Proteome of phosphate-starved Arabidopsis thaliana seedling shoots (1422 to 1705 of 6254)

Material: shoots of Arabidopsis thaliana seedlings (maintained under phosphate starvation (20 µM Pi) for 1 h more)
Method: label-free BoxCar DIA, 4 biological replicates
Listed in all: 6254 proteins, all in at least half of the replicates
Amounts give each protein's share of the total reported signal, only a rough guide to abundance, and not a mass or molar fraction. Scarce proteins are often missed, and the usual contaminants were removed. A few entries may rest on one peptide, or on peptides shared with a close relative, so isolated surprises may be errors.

rank	gene	name	abundance (ppm)	detected in
1422	At5g35170	Adenylate kinase 5, chloroplastic	88	4/4
1423	GATA	Glutamyl-tRNA(Gln) amidotransferase subunit A, chloroplastic/mitochondrial	88	4/4
1424	FTSZ1	Cell division protein FtsZ homolog 1, chloroplastic	88	4/4
1425	NTR2	Thioredoxin reductase 2	88	4/4
1426	PAP17	Purple acid phosphatase 17	88	4/4
1427	TIC62	Protein TIC 62, chloroplastic	88	4/4
1428	ARP1	Large ribosomal subunit protein uL3z	88	4/4
1429	LAC7	Laccase-7	87	4/4
1430	YIP4B	Protein YIP4b	87	4/4
1431	FKBP15-2	Peptidyl-prolyl cis-trans isomerase FKBP15-2	87	4/4
1432	ndhA	NAD(P)H-quinone oxidoreductase subunit 1, chloroplastic	87	4/4
1433	GPX6	Probable phospholipid hydroperoxide glutathione peroxidase 6, mitochondrial	87	4/4
1434	NBP35	Cytosolic Fe-S cluster assembly factor NBP35	87	4/4
1435	BCAT5	Branched-chain-amino-acid aminotransferase 5, chloroplastic	87	4/4
1436	ACS	Acetyl-coenzyme A synthetase, chloroplastic/glyoxysomal	87	4/4
1437	CLPP5	ATP-dependent Clp protease proteolytic subunit 5, chloroplastic	87	4/4
1438	RH6	DEAD-box ATP-dependent RNA helicase 6	86	4/4
1439	UBC9/UBC8/UBC10	SUMO-conjugating enzyme UBC9	86	4/4
1440	BETAC-AD	Beta-adaptin-like protein C	86	4/4
1441	FAX2	Protein FATTY ACID EXPORT 2, chloroplastic	86	4/4
1442	PBE1	Proteasome subunit beta type-5-A	86	4/4
1443	GAMMA-ADR	AP-1 complex subunit gamma-1	86	4/4
1444	At5g19580	Uncharacterized protein	86	4/4
1445	At3g04010	glucan endo-1,3-beta-D-glucosidase	86	4/4
1446	GSH2	Glutathione synthetase, chloroplastic	85	4/4
1447	At4g23620	Ribosomal protein L25/Gln-tRNA synthetase, anti-codon-binding domain-containing protein	85	4/4
1448	LPA3	Protein LPA3	85	4/4
1449	At1g18720	At1g18720/F6A14_17	85	4/4
1450	RPS11A	Small ribosomal subunit protein uS17z	85	4/4
1451	At1g21440	At1g21440	85	4/4
1452	At4g25660	At4g25660	85	4/4
1453	AT5G05520.1		85	4/4
1454	IMPA1	Importin subunit alpha-1	85	4/4
1455	RPL3A	Large ribosomal subunit protein uL3c	84	4/4
1456	At4g17260	L-lactate dehydrogenase	84	4/4
1457	RCCR	Red chlorophyll catabolite reductase, chloroplastic	84	4/4
1458	TUBB4	Tubulin beta-4 chain	84	4/4
1459	At5g19680	Protein phosphatase 1 regulatory inhibitor subunit PPP1R7 homolog	84	4/4
1460	CLB	Calcium-dependent lipid-binding protein	84	4/4
1461	RABA5A	Ras-related protein RABA5a	84	4/4
1462	CYP98A3	Cytochrome P450 98A3	84	4/4
1463	AT5G38530.1		84	4/4
1464	RTNLB5	Reticulon-like protein B5	84	4/4
1465	BGAL1	Beta-galactosidase 1	84	4/4
1466	UPL1	E3 ubiquitin-protein ligase UPL1	84	4/4
1467	At5g61820	Stress up-regulated Nod 19 protein	84	4/4
1468	DAPB3	Dihydrodipicolinate reductase-like protein CRR1, chloroplastic	84	4/4
1469	CLMP1	Protein CLMP1	84	4/4
1470	At1g36320	Uncharacterized protein	84	4/4
1471	At4g02530	Thylakoid lumenal 16.5 kDa protein, chloroplastic	83	4/4
1472	At3g51730	Pulmonary surfactant-associated protein B	83	4/4
1473	GYRBC/GYRBM	DNA gyrase subunit B, chloroplastic	83	4/4
1474	GLY3	Persulfide dioxygenase ETHE1 homolog, mitochondrial	83	4/4
1475	TIM22-2	Chloroplastic import inner membrane translocase subunit TIM22-2	83	4/4
1476	At2g44050	6,7-dimethyl-8-ribityllumazine synthase, chloroplastic	83	4/4
1477	At5g25754	Eukaryotic translation initiation factor 3 subunit L	83	4/4
1478	NTF2B	Nuclear transport factor 2B	83	4/4
1479	UGT84A3	UDP-glycosyltransferase 84A3	82	4/4
1480	VCS	Enhancer of mRNA-decapping protein 4	82	4/4
1481	At2g27680	At2g27680/F15K20.22	82	4/4
1482	SEC24A	Protein transport protein SEC24 A	82	4/4
1483	CBBY	CBBY-like protein	82	4/4
1484	TRN1	Transportin-1	82	4/4
1485	At4g24920	SecE/sec61-gamma protein transport protein	82	4/4
1486	FAX1	Protein FATTY ACID EXPORT 1, chloroplastic	82	4/4
1487	SPP	Signal peptide peptidase	82	4/4
1488	GASA4	Gibberellin-regulated protein 4	82	4/4
1489	At1g33811	GDSL esterase/lipase At1g33811	82	4/4
1490	At2g37500	Arginine biosynthesis bifunctional protein ArgJ, chloroplastic	82	4/4
1491	LTP10	Non-specific lipid-transfer protein 10	82	4/4
1492	At1g22280	Probable protein phosphatase 2C 9	82	4/4
1493	At1g27030	2-oxoadipate dioxygenase/decarboxylase	82	4/4
1494	PHB2	Prohibitin-2, mitochondrial	82	4/4
1495	At5g61910	DCD (Development and Cell Death) domain protein	82	4/4
1496	At1g80500	Trafficking protein particle complex subunit 2	82	4/4
1497	GLPK	Glycerol kinase	81	4/4
1498	PGD1	6-phosphogluconate dehydrogenase, decarboxylating 1, chloroplastic	81	4/4
1499	At3g07570	Cytochrome b561 and DOMON domain-containing protein At3g07570	81	4/4
1500	KNAT5/KNAT4/KNAT3	Homeobox protein knotted-1-like 5	81	4/4
1501	HPR2	Glyoxylate/hydroxypyruvate reductase A HPR2	81	4/4
1502	At3g13160	Small ribosomal subunit protein mS79 (rPPR3b)	81	4/4
1503	RPL4D	Large ribosomal subunit protein uL4y	81	4/4
1504	GSTU26	Glutathione S-transferase U26	81	4/4
1505	DIR6	Dirigent protein 6	81	4/4
1506	AOC3	Allene oxide cyclase 3, chloroplastic	81	4/4
1507	EMB1027	Arginine--tRNA ligase, chloroplastic/mitochondrial	81	4/4
1508	ALDH3H1	Aldehyde dehydrogenase family 3 member H1	81	4/4
1509	PER71	Peroxidase 71	81	4/4
1510	CCOAOMT1	Caffeoyl-CoA O-methyltransferase 1	81	4/4
1511	At5g43830	DUF3700 domain-containing protein	81	4/4
1512	FTSHI2	Probable inactive ATP-dependent zinc metalloprotease FTSHI 2, chloroplastic	80	4/4
1513	GH3.15	Indole-3-acetic acid-amido synthetase GH3.15	80	4/4
1514	FTRA1	Ferredoxin-thioredoxin reductase subunit A1, chloroplastic	80	4/4
1515	VPS35A	Vacuolar protein sorting-associated protein 35A	80	4/4
1516	AXS2	UDP-D-apiose/UDP-D-xylose synthase 2	80	4/4
1517	TPL	Protein TOPLESS	80	4/4
1518	TPS7	Probable alpha,alpha-trehalose-phosphate synthase [UDP-forming] 7	80	4/4
1519	TIG	Trigger factor-like protein TIG, Chloroplastic	80	4/4
1520	At1g03030	(thale cress) hypothetical protein	80	4/4
1521	FLN1	Fructokinase-like 1, chloroplastic	80	4/4
1522	TET8	Tetraspanin-8	80	4/4
1523	At5g07340	Calnexin homolog 2	80	4/4
1524	AK1	Aspartokinase 1, chloroplastic	80	4/4
1525	At3g51000	soluble epoxide hydrolase	80	4/4
1526	CYP97B3	Cytochrome P450 97B3, chloroplastic	80	4/4
1527	CCT7	T-complex protein 1 subunit eta	80	4/4
1528	GSTU13	Glutathione S-transferase U13	80	4/4
1529	At2g16630	Uncharacterized protein At2g16630	79	4/4
1530	GAMMACA1	Gamma carbonic anhydrase 1, mitochondrial	79	4/4
1531	MTHFR2	Methylenetetrahydrofolate reductase (NADH) 2	79	4/4
1532	At4g35850	Pentatricopeptide repeat-containing protein At4g35850, mitochondrial	79	4/4
1533	At3g62110	AT3g62110	79	4/4
1534	LYSA2	Diaminopimelate decarboxylase 2, chloroplastic	79	4/4
1535	TOC159	Translocase of chloroplast 159, chloroplastic	79	4/4
1536	At4g29700	Uncharacterized protein	79	4/4
1537	BFRUCT3	Acid beta-fructofuranosidase 3, vacuolar	79	4/4
1538	FTSH2	ATP-dependent zinc metalloprotease FTSH 2, chloroplastic	79	4/4
1539	IMP1B	Mitochondrial ATP-independent inner membrane protease subunit 2	78	4/4
1540	At3g02710	ARM repeat superfamily protein	78	4/4
1541	PRA1A3	PRA1 family protein A3	78	4/4
1542	CYC1-1	Cytochrome c1 1, heme protein, mitochondrial	78	4/4
1543	ATPD	ATP synthase subunit delta, chloroplastic	78	4/4
1544	RPL26A	Large ribosomal subunit protein uL24z	78	4/4
1545	FER	Receptor-like protein kinase FERONIA	78	4/4
1546	FPS1	Farnesyl pyrophosphate synthase 1, mitochondrial	78	4/4
1547	MDAR4	Monodehydroascorbate reductase 4, peroxisomal	78	4/4
1548	PER21	Peroxidase 21	78	4/4
1549	PPL1	PsbP-like protein 1, chloroplastic	78	4/4
1550	EXPA3	Expansin-A3	77	4/4
1551	PGL2	Probable 6-phosphogluconolactonase 2	77	4/4
1552	DJ1F	DJ-1 protein homolog F	77	4/4
1553	At1g16820	Vacuolar ATP synthase catalytic subunit-related / V-ATPase-related / vacuolar proton pump-like protein	77	4/4
1554	ERD3	Probable methyltransferase PMT21	77	4/4
1555	CSN7	COP9 signalosome complex subunit 7	77	4/4
1556	MAGO	Protein mago nashi homolog	77	4/4
1557	HPR	Glycerate dehydrogenase HPR, peroxisomal	77	4/4
1558	PYD2	Dihydropyrimidinase	77	4/4
1559	At2g35410	Putative chloroplast RNA binding protein	77	4/4
1560	VPS51	Vacuolar protein sorting-associated protein 51 homolog	77	4/4
1561	GATB	Glutamyl-tRNA(Gln) amidotransferase subunit B, chloroplastic/mitochondrial	77	4/4
1562	UGD3	UDP-glucose 6-dehydrogenase 3	76	4/4
1563	TPS11	Probable alpha,alpha-trehalose-phosphate synthase [UDP-forming] 11	76	4/4
1564	At1g47640	BOS complex subunit TMEM147	76	4/4
1565	RPN10	26S proteasome non-ATPase regulatory subunit 4 homolog	76	4/4
1566	SHM3	Serine hydroxymethyltransferase 3, chloroplastic	76	4/4
1567	RPS20B	Small ribosomal subunit protein uS10y	76	4/4
1568	PER67	Peroxidase 67	76	4/4
1569	DCD	Bifunctional D-cysteine desulfhydrase/1-aminocyclopropane-1-carboxylate deaminase, mitochondrial	76	4/4
1570	GGH2	Gamma-glutamyl hydrolase 2	76	4/4
1571	PGD2	6-phosphogluconate dehydrogenase, decarboxylating 2	76	4/4
1572	OVA1	Methionine--tRNA ligase, chloroplastic/mitochondrial	76	4/4
1573	HSP70-3	Heat shock 70 kDa protein 3	76	4/4
1574	HSP90-6	Heat shock protein 90-6, mitochondrial	76	4/4
1575	BCAT4	Methionine aminotransferase BCAT4	75	4/4
1576	TUBA1	Tubulin alpha-1 chain	75	4/4
1577	VIP1	Inositol hexakisphosphate and diphosphoinositol-pentakisphosphate kinase VIP1	75	4/4
1578	AIG2B	Protein AIG2 B	75	4/4
1579	VSR7	Vacuolar-sorting receptor 7	75	4/4
1580	RIBA1	Bifunctional riboflavin biosynthesis protein RIBA 1, chloroplastic	75	4/4
1581	CXE5	Probable carboxylesterase 5	75	4/4
1582	AT5G60160.1		75	4/4
1583	AT5G25780.1		75	4/4
1584	BCA5	Beta carbonic anhydrase 5, chloroplastic	75	4/4
1585	MVD1	Diphosphomevalonate decarboxylase MVD1, peroxisomal	75	4/4
1586	XTH32	Probable xyloglucan endotransglucosylase/hydrolase protein 32	75	4/4
1587	NUDT1	Nudix hydrolase 1	75	4/4
1588	ACA10	Calcium-transporting ATPase 10, plasma membrane-type	75	4/4
1589	At1g68650	GDT1-like protein 5	75	3/4
1590	TEB	Protein TEEBE	75	4/4
1591	At3g18860	Transducin family protein / WD-40 repeat family protein	75	4/4
1592	AT3G12915.1		75	4/4
1593	At5g23830	MD-2-related lipid-recognition domain-containing protein	75	4/4
1594	BTR1	Protein BTR1	75	4/4
1595	At3g03100	Probable NADH dehydrogenase [ubiquinone] 1 alpha subcomplex subunit 12	74	4/4
1596	GSDA	Guanosine deaminase	74	4/4
1597	AT1G36390.1		74	4/4
1598	At3g23450	Uncharacterized protein At3g23450	74	4/4
1599	AAP19-1	AP-1 complex subunit sigma-1	74	4/4
1600	PMAT1	Phenolic glucoside malonyltransferase 1	74	4/4
1601	MUR1	GDP-mannose 4,6 dehydratase 2	74	4/4
1602	At4g12310	CYP706A5	74	4/4
1603	PER33	Peroxidase 33	74	4/4
1604	GRH1	GRR1-like protein 1	74	4/4
1605	VIK	Serine/threonine-protein kinase VIK	74	4/4
1606	PAA2	Proteasome subunit alpha type-6-B	74	4/4
1607	ADF3	Actin-depolymerizing factor 3	74	4/4
1608	CDC73	Protein CDC73 homolog	74	4/4
1609	PAT	Bifunctional aspartate aminotransferase and glutamate/aspartate-prephenate aminotransferase	73	4/4
1610	AKR4C9	NADPH-dependent aldo-keto reductase, chloroplastic	73	4/4
1611	JAL9	Jacalin-related lectin 9	73	4/4
1612	RPL7C	Large ribosomal subunit protein uL30x	73	4/4
1613	SYP132	Syntaxin-132	73	4/4
1614	MSI2	WD-40 repeat-containing protein MSI2	73	4/4
1615	PYRB	Aspartate carbamoyltransferase, chloroplastic	73	4/4
1616	CYTC-1	Cytochrome c-1	73	4/4
1617	ABCG40	ABC transporter G family member 40	73	3/4
1618	At5g57345	Uncharacterized protein At5g57345	73	4/4
1619	VAMP711	Vesicle-associated membrane protein 711	73	4/4
1620	ERD7	Protein EARLY-RESPONSIVE TO DEHYDRATION 7, chloroplastic	73	4/4
1621	At2g43180	Phosphoenolpyruvate carboxylase family protein	73	4/4
1622	SEOB	Protein SIEVE ELEMENT OCCLUSION B	72	4/4
1623	At5g14260	Uncharacterized protein At5g14260	72	4/4
1624	SPDSYN1	Spermidine synthase 1	72	4/4
1625	At1g04430	Probable methyltransferase PMT8	72	4/4
1626	BGLU15	Beta-glucosidase 15	72	4/4
1627	NLP3	Omega-amidase, chloroplastic	72	4/4
1628	CSY2	Citrate synthase 2, peroxisomal	72	4/4
1629	EXL2	Protein EXORDIUM-like 2	72	4/4
1630	WHY3	Single-stranded DNA-binding protein WHY3, chloroplastic	72	4/4
1631	UGD4	UDP-glucose 6-dehydrogenase 4	72	4/4
1632	MORF9	Multiple organellar RNA editing factor 9, chloroplastic	72	4/4
1633	LSM6A	Sm-like protein LSM6A	72	4/4
1634	At4g15630	CASP-like protein 1E1	72	4/4
1635	SOT16	Cytosolic sulfotransferase 16	72	4/4
1636	AT5G42150.1		72	4/4
1637	RER2	Protein RETICULATA-RELATED 2, chloroplastic	71	4/4
1638	DRG3	Developmentally-regulated G-protein 3	71	4/4
1639	PFP-ALPHA2	Pyrophosphate--fructose 6-phosphate 1-phosphotransferase subunit alpha 2	71	4/4
1640	CSLD3/CSLD2	Cellulose synthase-like protein D3	71	4/4
1641	EMB86	Alanine--tRNA ligase, chloroplastic/mitochondrial	71	4/4
1642	XTH23	Probable xyloglucan endotransglucosylase/hydrolase protein 23	71	4/4
1643	At3g26720	Alpha-mannosidase At3g26720	71	4/4
1644	PER50	Peroxidase 50	71	4/4
1645	MSRB9	Peptide methionine sulfoxide reductase B9	71	4/4
1646	At4g17830	Acetylornithine deacetylase	71	4/4
1647	FKBP19	Peptidyl-prolyl cis-trans isomerase FKBP19, chloroplastic	71	4/4
1648	HSR4	Protein HYPER-SENSITIVITY-RELATED 4	71	4/4
1649	EXO84B	Exocyst complex component EXO84B	71	4/4
1650	RPL14A	Large ribosomal subunit protein eL14z	71	4/4
1651	TS2	Threonine synthase 2, chloroplastic	71	4/4
1652	ALDH6B2	Methylmalonate-semialdehyde dehydrogenase [acylating], mitochondrial	71	4/4
1653	BGLU40	Beta-glucosidase 40	71	4/4
1654	ATS3B	Embryo-specific protein ATS3B	70	4/4
1655	GES	(E,E)-geranyllinalool synthase	70	4/4
1656	At1g52670	(thale cress) hypothetical protein	70	4/4
1657	ECR	Very-long-chain enoyl-CoA reductase	70	4/4
1658	AP4M	AP-4 complex subunit mu	70	4/4
1659	AHASS2	Acetolactate synthase small subunit 2, chloroplastic	70	4/4
1660	AMPD	AMP deaminase	70	4/4
1661	At2g44640	Expressed protein	70	4/4
1662	SYT1	Synaptotagmin-1	70	4/4
1663	ASPG1	Protein ASPARTIC PROTEASE IN GUARD CELL 1	70	4/4
1664	PRP19B	Pre-mRNA-processing factor 19 homolog 2	70	4/4
1665	PBG1	Proteasome subunit beta type-4	70	4/4
1666	OVA3	Glutamate--tRNA ligase, chloroplastic/mitochondrial	70	4/4
1667	petB	Cytochrome b6	70	4/4
1668	PFD2	Prefoldin subunit 2	70	4/4
1669	AT5G62690.1		69	4/4
1670	MP3	Probable steroid-binding protein 3	69	4/4
1671	At4g09520	Uncharacterized protein AT4g09520	69	4/4
1672	At3g47590	Alpha/beta-Hydrolases superfamily protein	69	4/4
1673	At1g04420	Aldo/keto reducatase family protein	69	4/4
1674	RBOHD	Respiratory burst oxidase homolog protein D	69	4/4
1675	PATL3	Patellin-3	69	4/4
1676	MOB1B/MOB1A	MOB kinase activator-like 1B	69	4/4
1677	SCP2	Sterol carrier protein 2	69	4/4
1678	RPL10AA	Large ribosomal subunit protein uL1z	69	4/4
1679	AVT6A	Amino acid transporter AVT6A	69	4/4
1680	CAS	Exportin-2	69	4/4
1681	At5g19510	Elongation factor 1-beta 2	69	4/4
1682	AP2M	AP-2 complex subunit mu	69	4/4
1683	PXM16	Insulin-degrading enzyme-like 1, peroxisomal	69	4/4
1684	PFD6	Prefoldin subunit 6	69	4/4
1685	RPS12	Small ribosomal subunit protein uS12m	69	4/4
1686	At3g62360	Uncharacterized protein At3g62360	69	4/4
1687	CPSF73-I	Cleavage and polyadenylation specificity factor subunit 3-I	69	4/4
1688	GDPDL4	Glycerophosphodiester phosphodiesterase GDPDL4	69	4/4
1689	RPS25B	Small ribosomal subunit protein eS25y	69	4/4
1690	RPS25E	Small ribosomal subunit protein eS25w	68	4/4
1691	RABA2C	Ras-related protein RABA2c	68	4/4
1692	JOX2	Jasmonate-induced oxygenase 2	68	4/4
1693	TPS8	Probable alpha,alpha-trehalose-phosphate synthase [UDP-forming] 8	68	4/4
1694	CSN2	COP9 signalosome complex subunit 2	68	4/4
1695	At3g22520	DUF7081 domain-containing protein	68	4/4
1696	DDB1A	DNA damage-binding protein 1a	68	4/4
1697	At1g47710	Serpin-ZX	68	4/4
1698	BETAB-AD	Beta-adaptin-like protein B	68	4/4
1699	BAM2	Beta-amylase 2, chloroplastic	68	4/4
1700	AT5G43960.1		68	4/4
1701	TTG1	Protein TRANSPARENT TESTA GLABRA 1	68	4/4
1702	NUDT16	Nudix hydrolase 16, mitochondrial	68	4/4
1703	PSRP2	Small ribosomal subunit protein cS22	68	4/4
1704	OASC	Cysteine synthase, mitochondrial	68	4/4
1705	AKHSDH2	Bifunctional aspartokinase/homoserine dehydrogenase 2, chloroplastic	68	4/4